# At3g58630 (sequence-specific DNA binding transcription factor) in Arabidopsis thaliana

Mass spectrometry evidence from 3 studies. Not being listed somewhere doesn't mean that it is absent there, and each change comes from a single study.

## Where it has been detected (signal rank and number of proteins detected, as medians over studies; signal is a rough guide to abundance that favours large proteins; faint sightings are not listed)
  whole plant  no. 6700 of 10000 (1 study)

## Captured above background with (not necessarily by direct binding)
  GFP-trap pull-downs from nuclei of Arabidopsis thaliana shoot tissue | CHR4 pull-down vs YFP alone | quantified only in CHR4 bait (n=3)
  GFP-trap pull-downs from nuclei of Arabidopsis thaliana shoot tissue | AP1 pull-down vs YFP alone | quantified only in AP1 bait (n=3)

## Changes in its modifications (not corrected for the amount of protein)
  S139 phosphorylation (AT3G58630): Arabidopsis thaliana suspension cell cultures | phosphite vs phosphate-starved | 3-fold lower (n=3)
  S139 phosphorylation (AT3G58630): Arabidopsis thaliana suspension cell cultures | phosphate vs phosphite | 3-fold higher (n=3)